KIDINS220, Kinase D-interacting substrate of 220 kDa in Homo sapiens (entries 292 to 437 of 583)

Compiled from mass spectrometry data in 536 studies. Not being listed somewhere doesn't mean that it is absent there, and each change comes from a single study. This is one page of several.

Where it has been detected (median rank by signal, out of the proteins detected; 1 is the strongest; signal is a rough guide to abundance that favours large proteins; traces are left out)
* kidney	no. 4100 of 6400 (1 study)
* fibroblasts (Homo sapiens with human cytomegalovirus)	no. 4200 of 6600 (1 study)
* white matter	no. 4300 of 6900 (1 study)
* iPSC-derived endothelial cells	no. 4300 of 6700 (1 study)
* LS174T cells	no. 4000 of 6000 (1 study)
* KM12 cells	no. 4300 of 6700 (1 study)
* U251 cells	no. 4300 of 6600 (2 studies, 3600 to 5000)
* cholangiocytes	no. 4600 of 7500 (1 study)
* HT-29 cells	no. 4900 of 8300 (2 studies, 4000 to 5800)
* skin organoid epidermis	no. 4500 of 7100 (1 study)
* HepG2 cells	no. 4800 of 8200 (5 studies, 3600 to 5300)
* prostate cancer cells	no. 5300 of 9600 (1 study)
* U1 cells (Homo sapiens with Human immunodeficiency virus 1)	no. 4300 of 6400 (1 study)
* gastric cancer cell lines	no. 4700 of 7500 (1 study)
* LS1034 cells	no. 4800 of 7900 (1 study)
* SEM cells	no. 4900 of 8100 (1 study)
* articular chondrocytes	no. 4700 of 7200 (1 study)
* QBI-293 cells	no. 4600 of 7000 (1 study)
* MelJuSo cells	no. 4500 of 6700 (1 study)
* patient-derived tumoroids	no. 4500 of 6600 (1 study)
* skin tumor	no. 4500 of 6500 (1 study)
* SW1463 cells	no. 5200 of 8600 (1 study)
* liver sinusoidal endothelial cells	no. 4700 of 6800 (1 study)
* placenta barrier model	no. 4800 of 7000 (1 study)
* melanoma cells	no. 4900 of 7400 (1 study)
* SNU-C5 cells	no. 5100 of 8000 (1 study)
* synovial membrane	no. 4800 of 7000 (1 study)
* SNU-C5 cells (Homo sapiens with Escherichia coli)	no. 5600 of 9100 (1 study)
* PC-3 cells	no. 5300 of 8300 (2 studies, 4900 to 5700)
* colorectal tumor	no. 5900 of 10000 (1 study)

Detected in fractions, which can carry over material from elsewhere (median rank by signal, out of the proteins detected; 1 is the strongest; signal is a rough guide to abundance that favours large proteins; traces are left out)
* K562 cells, lysosomal insoluble fraction	no. 30 of 3600 (1 study)
* K562 cells, lysosomes	no. 79 of 3700 (1 study)
* SH-SY5Y cells, mitochondria	no. 220 of 3000 (1 study)
* plasma cells, cell surface	no. 260 of 3500 (1 study)
* lung adenocarcinoma cell lines, membranes	no. 220 of 2200 (1 study)
* SH-SY5Y cells, plasma membrane	no. 340 of 4600 (1 study)
* myeloma cell lines, cell surface	no. 150 of 850 (1 study)
* HEK293T cells, extracellular vesicles	no. 340 of 3400 (2 studies, 31 to 650)
* NB-EBC1 cells, plasma membrane	no. 440 of 5000 (1 study)
* RPE1 cells, chromatin	no. 430 of 4600 (1 study)
* Ewing sarcoma xenograft tumors, plasma membrane (Homo sapiens with Mus musculus)	no. 290 of 1800 (1 study)
* HEK293T cells, REEP5-positive ER membrane vesicles	no. 520 of 3700 (1 study)
* SK-N-BE(2)-C cells, plasma membrane	no. 620 of 4900 (1 study)
* iPSC-derived cortical neurons, insoluble fraction	no. 520 of 3200 (1 study)
* A549 cells, early endosomes (Homo sapiens with Influenza A virus)	no. 800 of 7400 (1 study)
* MRC-5 cells, membranes	no. 530 of 2800 (1 study)
* Caco-2 cells, extracellular vesicles	no. 430 of 1700 (1 study)
* HEK293T cells, SEC61b-positive ER membrane vesicles	no. 470 of 1700 (1 study)
* iPSC-derived astrocytes, extracellular vesicles	no. 600 of 2700 (1 study)
* HepG2 cells, mitochondria	no. 490 of 1700 (1 study)
* SK-N-AS cells, plasma membrane	no. 790 of 4400 (1 study)
* L363 cells, cell surface	no. 660 of 3000 (1 study)
* NGP cells, plasma membrane	no. 900 of 5500 (1 study)
* brain microvascular endothelial cells, extracellular vesicles	no. 670 of 2900 (1 study)
* neuroblastoma xenograft, plasma membrane	no. 840 of 4400 (1 study)
* myoblasts, membranes	no. 700 of 3000 (1 study)
* Huh7 cells, nucleus	no. 860 of 4200 (1 study)
* HEK293T cells, microsomes	no. 1100 of 6400 (1 study)
* Kelly cells, plasma membrane	no. 790 of 3400 (1 study)
* NLF cells, plasma membrane	no. 900 of 4300 (1 study)
* fetal cortex cerebroids, insoluble extracellular matrix fraction	no. 740 of 2500 (1 study)
* rhabdomyosarcoma cells, membranes	no. 870 of 3300 (1 study)
* HEK293T cells, lysosomes	no. 820 of 2700 (1 study)
* A549 cells, late endosomes (Homo sapiens with Influenza A virus)	no. 1300 of 7200 (1 study)
* metastatic melanoma tissue, extracellular vesicles	no. 1300 of 6000 (1 study)
* NBL-S cells, plasma membrane	no. 1100 of 4800 (1 study)
* fibroblasts, organelles (Homo sapiens with Murine respirovirus)	no. 1300 of 6700 (1 study)
* IMR-5 cells, plasma membrane	no. 1100 of 4500 (1 study)
* fibroblasts, organelles	no. 1400 of 6700 (1 study)
* fibroblasts, nucleus	no. 1400 of 6600 (1 study)
* fibroblasts, nucleus (Homo sapiens with Murine respirovirus)	no. 1400 of 6600 (1 study)
* HEK293 cells, chromatin	no. 1200 of 4500 (1 study)
* K562 cells, NP-40-soluble fraction	no. 1400 of 5400 (1 study)
* foreskin fibroblasts, nucleus	no. 1300 of 4500 (1 study)

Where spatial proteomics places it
* plasma membrane	MRC-5 cells, HFFF2 cells, fibroblasts, HCC827 cells, NCI-H322 cells, HEK293 cells, iNeurons

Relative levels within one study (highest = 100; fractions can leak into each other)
* biliary tract cancer cell lines 100, autonomic ganglia cancer cell lines 98, upper aerodigestive tract cancer cell lines 67, ovary cancer cell lines 61, down to pleura cancer cell lines 31
* BT-549 cells 100, HCC1954 cells 93, HCC1569 cells 90, HCC70 cells 66, down to SK-BR-3 cells 54
* BT-549 cells 100, MDA-MB-453 cells 66, HCC2157 cells 52, MDA-MB-231 cells 51, down to HCC1937 cells 39
* induced pluripotent stem cells 100, RKO cells 85, HT-29 cells 56
* SUP-B15 cells cell surface 100, EBV B lymphoblastoid cells cell surface 30, RS4;11 cells cell surface 27, TOM-1 cells cell surface 21, down to REH cells cell surface 18
* KYSE-270 cells 100, TT cells 61, SU.86.86 cells 45, COR-L24 cells 34
* induced pluripotent stem cells 100, iPSC-derived endothelial cells 46, HUVEC 23
* SK-N-AS cells 100, CAL-33 cells 74, HEK293T cells 66, Jurkat cells 45
* K562 cells 100, LPS141 cells 51, NCI-H1975 cells 44, A431 cells 42, down to SK-MEL-147 cells 20
* fractions of neural stem cells: nucleus 100, whole 38, cytosol 21
* fractions of HEK293T cells: REEP5-positive ER membrane vesicles 100, microsomes 53, whole 17
* fractions of HEK293T cells: SEC61b-positive ER membrane vesicles 100, microsomes 62, whole 34
* fractions of MDA-MB-231 cells: small extracellular vesicles 100, blebbisomes 76, motile vesicles 48, large extracellular vesicles 33

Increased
* 22Rv1 prostate cancer cells vs benign RWPE-1 cells, both in MEM, in human 22Rv1 prostate cancer cells vs human RWPE-1 benign prostate epithelial cells: 2.3x (n=3)
* dBET6-resistant vs parental, in human A1847 ovarian cancer cells: 2.1x (n=4)
* thalidomide-degrader-resistant vs parental, in human A1847 ovarian cancer cells: 2.5x (n=4)
* EBV infection (2 days) vs uninfected, in primary B cells isolated from human peripheral blood and cultured: 2.1x (n=3)
* EBV infection (4 days) vs uninfected, in primary B cells isolated from human peripheral blood and cultured: 2.6x (n=3)
* EBV infection (7 days) vs uninfected, in primary B cells isolated from human peripheral blood and cultured: 2.6x (n=3)
* EBV infection (14 days) vs uninfected, in primary B cells isolated from human peripheral blood and cultured: 2.6x (n=3)
* EBV infection (28 days) vs uninfected, in primary B cells isolated from human peripheral blood and cultured: 2.8x (n=3)
* day 70 vs day 0 of differentiation, in human cerebral organoids derived from stem cells: 1.4x (n=4)
* 1% O2 vs 20% O2 for 7 days, in primary human coronary artery endothelial cells cultured for 7 days: 1.9x (n=5)
* cortical organoids (IDMA medium) vs undifferentiated iPSCs, in 10-week cortical organoids differentiated from human induced pluripotent stem cells vs human induced pluripotent stem cells (UCLiOO017-A-1 line): 2.3x (n=3)
* cortical organoids (BrainPhys medium) vs undifferentiated iPSCs, in 10-week cortical organoids differentiated from human induced pluripotent stem cells vs human induced pluripotent stem cells (UCLiOO017-A-1 line): 2x (n=3)
* 14 days of differentiation (PBS) vs undifferentiated, in human neural stem cells differentiated in culture for 14 days vs human neural stem cells in culture: 1.9x (n=3)
* 60 days of differentiation vs undifferentiated stem cells, in human neocortex-derived neuroepithelial stem cell cultures: 2.9x (n=3)
* 90 days of differentiation vs undifferentiated stem cells, in human neocortex-derived neuroepithelial stem cell cultures: 2.9x (n=3)
* 5 µM FRB44 vs untreated, in patient-derived GNS166 glioma stem cells cultured as adherent neural stem cell cultures: 1.7x (n=4)
* 5 µM FRB56 vs untreated, in patient-derived GNS166 glioma stem cells cultured as adherent neural stem cell cultures: 2x (n=4)
* chloroquine vs untreated, in human Hap1 cells: 1.4x (n=2)
* cPDS vs untreated, in human HEK293T cells: 1.6x (n=5)
* MG132 vs DMSO in complete medium, in human HEK293T cells: 1.6x (n=4)
* LYSET knockout vs wild type, in lysosomes purified from human HEK293T cells: 4x (n=3)
* 14 days on 2D polystyrene vs day 0, in CD34-positive hematopoietic stem cells from mobilized peripheral blood of healthy donors, expanded in vitro: 1.7x (n=4)
* 14 days on 3D PDMS scaffolds vs day 0, in CD34-positive hematopoietic stem cells from mobilized peripheral blood of healthy donors, expanded in vitro: 1.6x (n=4)
* MG132 (from 2 h after infection) vs no MG132, in vaccinia virus infection at 12 h, in human HFFF-TERT fibroblasts: 1.4x (n=3)
* PSTK knockout vs wild type, both treated with BSO, in human HT-1080 cells: 1.6x (n=5)
* Ngn2-induced neurons (18 days) vs hiPSCs, in human hiPSC-derived Ngn2-induced neurons vs human hiPSCs: 6.4x (n=2)
* day 8 vs day 0 of neuronal differentiation, in H9 human embryonic stem cells differentiating into induced neurons by NGN2 induction: 1.3x (n=2)
* day 10 vs day 0 of neuronal differentiation, in H9 human embryonic stem cells differentiating into induced neurons by NGN2 induction: 1.5x (n=2)
* day 12 vs day 0 of neuronal differentiation, in H9 human embryonic stem cells differentiating into induced neurons by NGN2 induction: 1.4x (n=2)
* 9 days of differentiation vs undifferentiated iPSCs, in human iPSC-derived NGN2-induced glial-free excitatory neurons (igNeurons) differentiated from iPSCs: 3.2x (n=3)
* day 15 vs day 9 of differentiation, in human iPSC-derived NGN2-induced glial-free excitatory neurons (igNeurons) differentiated from iPSCs: 1.5x (n=3)
* day 40 neurons vs undifferentiated iPSCs, in human iPSC-derived NGN2-induced glial-free excitatory neurons (igNeurons) differentiated from iPSCs: 5.9x (n=3)
* day 7 of neuronal induction vs undifferentiated iPSCs, in human iPSC-derived cells carrying doxycycline-inducible NGN2, cultured feeder-free: 3x (n=3)
* day 14 of neuronal induction vs undifferentiated iPSCs, in human iPSC-derived cells carrying doxycycline-inducible NGN2, cultured feeder-free: 3.6x (n=3)
* day 60 vs day 5 of maturation, wild type, in human iPSC-derived cardiomyocytes: 8.2x (n=3)
* day 60 vs day 5 of maturation, cTnC D65A mutant, in human iPSC-derived cardiomyocytes: 2.7x (n=3)
* day 17 of differentiation vs day 0, in human induced pluripotent stem cells differentiated into keratinocytes in culture: 1.5x (n=5)
* day 7 of neuronal differentiation vs undifferentiated iPSCs, in human KOLF2.1J iPSCs differentiated into neurons in culture: 1.7x (n=5)
* day 10 of neuronal differentiation vs undifferentiated iPSCs, in human KOLF2.1J iPSCs differentiated into neurons in culture: 3.5x (n=5)
* day 14 of neuronal differentiation vs undifferentiated iPSCs, in human KOLF2.1J iPSCs differentiated into neurons in culture: 5.1x (n=5)
* day 21 of neuronal differentiation vs undifferentiated iPSCs, in human KOLF2.1J iPSCs differentiated into neurons in culture: 7.2x (n=5)
* day 28 of neuronal differentiation vs undifferentiated iPSCs, in human KOLF2.1J iPSCs differentiated into neurons in culture: 7.1x (n=5)
* MYLIP knockdown vs non-targeting control, in lysosomes isolated by Lyso-IP from human K562 CRISPRi cells (total lysosomal extract): 1.4x (n=3)
* ATP6V1E1 knockdown vs non-targeting control, in lysosomes isolated by Lyso-IP from human K562 CRISPRi cells (total lysosomal extract): 1.4x (n=3)
* LNCaP prostate cancer cells vs benign RWPE-1 cells, both in MEM, in human LNCaP prostate cancer cells vs human RWPE-1 benign prostate epithelial cells: 1.8x (n=3)
* day 15 of differentiation vs day 0, wild type, in human LUHMES cells differentiated towards neurons in culture: 8.7x (n=3)
* lung tumor vs normal tumor-adjacent tissue, in lung tissue of non-small cell lung cancer patients: 1.7x (n=25)
* stimulation (anti-CD3/CD28, IL-12, IL-18, 18 h) vs IL-2 only, in IL-2 expanded human MAIT cells isolated from blood and cultured: 1.7x (n=4)
* differentiation time point 10 vs time point 1, in human iPSC-derived patterned motor neurons: 3.6x (n=2)
* CAF-induced MDSC vs immature dendritic cells, in monocyte-derived myeloid cells from healthy human blood donors: quantified only in CAF-induced MDSC (n=3)
* day 18 vs day 0 of neuronal induction, 2D culture, in human ReNcell neural stem cells differentiated into neurons: 1.3x (n=2)
* palbociclib alone (enlarged) vs palbociclib plus Torin1 for 6 days, in human RPE1 cells arrested in G1 with palbociclib: 1.5x (n=3)
* VZV infection (22 h) vs uninfected, in human SK-N-BE2 neuroblastoma cells: 1.5x (n=4)
* 8 days vs 0 min of differentiation, in human pluripotent stem cells differentiating into cerebral organoids: 1.5x (n=4)
* day 60 vs day 40, in intact dorsal forebrain-enriched telencephalic organoids grown from human H9 embryonic stem cells: 1.3x (n=3)
* chloroquine vs untreated, in small extracellular vesicles from human triple-negative breast cancer cells: 1.3x (n=3)
* TBXT-inhibiting DARPin D4 vs control DARPin E3_5, both with non-targeting sgRNA, in human UM-Chor1 chordoma cells expressing Cas9: 1.7x (n=3)
* 1 nM R1881 for 28 h vs DMSO, in human VCaP prostate cancer cells after 2 days in hormone-deprived medium: 1.8x (n=3)